**DPY19L4 (Probable C-mannosyltransferase DPY19L4) in Homo sapiens**

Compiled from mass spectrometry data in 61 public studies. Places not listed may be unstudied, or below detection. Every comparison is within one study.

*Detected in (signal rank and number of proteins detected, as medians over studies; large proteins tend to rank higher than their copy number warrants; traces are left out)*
IMR-90 cells	no. 2400 of 7500 (1 study)
blastocyst	no. 2500 of 5800 (1 study)
proximal tubular epithelial cells	no. 3100 of 6400 (1 study)
N/TERT-1 keratinocytes	no. 3400 of 6900 (1 study)
Hs 578T cells	no. 3400 of 5800 (1 study)
neural stem cells	no. 4200 of 8400 (2 studies, 3500 to 4800)
iPSC-derived cardioids	no. 3100 of 4600 (1 study)
Merkel cell carcinoma xenograft tumor (Homo sapiens with Mus musculus)	no. 5200 of 11000 (1 study)
HCT116 cells	no. 4500 of 7400 (1 study)
K562 cells	no. 4500 of 7600 (2 studies, 4400 to 4700)
Ishikawa cells	no. 4500 of 6800 (1 study)
LS180 cells	no. 5600 of 11000 (1 study)
BE(2)-C cells	no. 4700 of 7400 (1 study)
MCF-7 cells	no. 4800 of 7800 (7 studies, 2200 to 5500)
H1299 cells	no. 4800 of 7500 (2 studies, 4500 to 5100)
SW480 cells	no. 4700 of 6900 (1 study)
SH-SY5Y cells	no. 5500 of 9400 (3 studies, 5100 to 5500)
BT-20 cells	no. 5100 of 8100 (1 study)
HFFF-TERT fibroblasts (Homo sapiens with human cytomegalovirus)	no. 5000 of 7300 (1 study)
fibroblasts	no. 5100 of 7600 (1 study)
MEL202 R625G-DEG cells	no. 5200 of 7900 (1 study)
SW1463 cells	no. 5400 of 8600 (1 study)
NCI-H660 cells	no. 5700 of 9500 (1 study)
MDA-MB-231 cells	no. 5800 of 9500 (2 studies, 5000 to 6700)
HepG2 cells	no. 5800 of 9000 (2 studies)
D283 Med cells	no. 6000 of 9600 (1 study)
kidney tubular epithelial cells	no. 6000 of 9200 (1 study)
MDA-MB-468 cells	no. 6700 of 11000 (1 study)
trophectoderm-like cells	no. 6000 of 8600 (1 study)
HT-1080 cells	no. 6100 of 8900 (1 study)
Huh7 cells	no. 7000 of 11000 (1 study)

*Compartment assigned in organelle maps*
endoplasmic reticulum	U2OS cells

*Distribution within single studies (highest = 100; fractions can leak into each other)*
central nervous system cancer cell lines 100, urinary tract cancer cells 93, bone cancer cell lines 89, biliary tract cancer cell lines 80, down to haematopoietic and lymphoid cancer cell lines 35
HCC1419 cells 100, MCF7 cells 55, HCC38 cells 46, MDA-MB-157 cells 45, down to SUM149PT cells 31
fractions of neural stem cells: nucleus 100, whole 52, cytosol 43
fractions of HEK293T cells: REEP5-positive ER membrane vesicles 100, microsomes 13, whole 7
fractions of HEK293T cells: SEC61b-positive ER membrane vesicles 100, microsomes 14, whole 6

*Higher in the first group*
3D culture vs 2D adherent culture, control shGFP cells, in human A673 Ewing sarcoma cells: 1.4x (n=3)
60 days of differentiation vs undifferentiated stem cells, in human neocortex-derived neuroepithelial stem cell cultures: 2.9x (n=3)
90 days of differentiation vs undifferentiated stem cells, in human neocortex-derived neuroepithelial stem cell cultures: 2x (n=3)
120 days of differentiation vs undifferentiated stem cells, in human neocortex-derived neuroepithelial stem cell cultures: 2.5x (n=2)
embryoid body differentiation vs undifferentiated stem cells, in embryoid bodies differentiated from human H9 embryonic stem cells vs human H9 embryonic stem cells: 1.5x (n=3)
day 1 vs day 0 of neuronal differentiation, in H9 human embryonic stem cells differentiating into induced neurons by NGN2 induction: 2.1x (n=2)
day 2 vs day 0 of neuronal differentiation, in H9 human embryonic stem cells differentiating into induced neurons by NGN2 induction: 2.4x (n=2)
day 4 vs day 0 of neuronal differentiation, in H9 human embryonic stem cells differentiating into induced neurons by NGN2 induction: 2.7x (n=2)
day 6 vs day 0 of neuronal differentiation, in H9 human embryonic stem cells differentiating into induced neurons by NGN2 induction: 2.7x (n=2); this study has 3 more such comparisons
day 17 of differentiation vs day 0, in human induced pluripotent stem cells differentiated into keratinocytes in culture: 2x (n=5)
day 7 of differentiation vs day 0 iPSCs, in human Ff-I01 iPSCs differentiated into hepatocyte-like cells in 2D culture: 2.8x (n=3)
day 9 of differentiation vs day 0 iPSCs, in human Ff-I01 iPSCs differentiated into hepatocyte-like cells in 2D culture: 2.8x (n=3)
day 11 of differentiation vs day 0 iPSCs, in human Ff-I01 iPSCs differentiated into hepatocyte-like cells in 2D culture: 3.2x (n=3)
day 13 of differentiation vs day 0 iPSCs, in human Ff-I01 iPSCs differentiated into hepatocyte-like cells in 2D culture: 3.6x (n=3)
day 21 of differentiation vs day 0 iPSCs, in human Ff-I01 iPSCs differentiated into hepatocyte-like cells in 2D culture: 4.8x (n=3)
CL1-5 cell line vs CL1-0 cell line, in membrane proteins from human lung adenocarcinoma cell lines: 1.7x (n=3)
2% DMSO vs N2B27 medium without DMSO, in human naive pluripotent stem cells differentiated in 2D culture toward trophectoderm: 1.6x

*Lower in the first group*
LPS (24 h) vs untreated, in differentiated polarized monolayers of human ARPE-19 cells: 1.6x (n=3)
SARS-CoV-2 infection (24 h) vs mock, in human Calu-3 cells: 1.5x (n=3)
5 µM FRB56 vs untreated, in patient-derived GNS166 glioma stem cells cultured as adherent neural stem cell cultures: 2.2x (n=4)
HCMV infection (72 h) vs mock, in wild-type cells, in human HFF-1 foreskin fibroblasts: 1.8x (n=4)
25 µM mitragynine (24 h) vs DMSO vehicle, in human HT-29 colorectal adenocarcinoma cells: quantified only in vehicle control (n=5)
50 µM mitragynine (24 h) vs DMSO vehicle, in human HT-29 colorectal adenocarcinoma cells: 2.8x (n=5)
compound T (48 h) vs DMSO, in human PC3 cells: 1.7x (n=3)
JNJ-64619178 plus indisulam (96 h) vs DMSO, in human PSN1 pancreatic cancer cells: 2.1x (n=8)
10 µM TBBPA vs DMSO (8 days), in in vitro differentiated human SGBS adipocytes: 1.7x (n=4)

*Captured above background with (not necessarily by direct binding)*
x-alk-IAA probe with UV vs without UV, in neutravidin pull-downs of clicked probe-labeled proteins from human epithelial cancer cells: quantified only in x-alk-IAA UV (n=4)
OB-b3 probe (1 µM) vs null probe (20 µM), in biotin-azide Neutravidin pull-downs of photo-crosslinked probe-labelled proteins from human SJSA-1 cells: quantified only in OB-b3 probe (n=4)
OB-b3 probe vs parent compound OB-b alone, in streptavidin-type (NeutrAvidin) enrichment of probe-labelled proteins from human SJSA-1 cells: quantified only in probe (n=4)

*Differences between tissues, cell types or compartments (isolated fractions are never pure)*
nucleus vs whole cell input, in human neural stem cells: 1.7x higher (n=4)
nucleus vs cytosol, in human neural stem cells: 2.3x higher (n=4)

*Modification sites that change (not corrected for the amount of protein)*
T391 phosphorylation (Q7Z388): 2 µM rosiglitazone vs solvent control, in differentiated human SGBS adipocytes at day 12: 1.8x higher (n=4)
T391 phosphorylation (Q7Z388): differentiated adipocytes (solvent) vs preadipocytes, in differentiated human SGBS adipocytes at day 12 vs human SGBS preadipocytes: quantified only in solvent (n=4)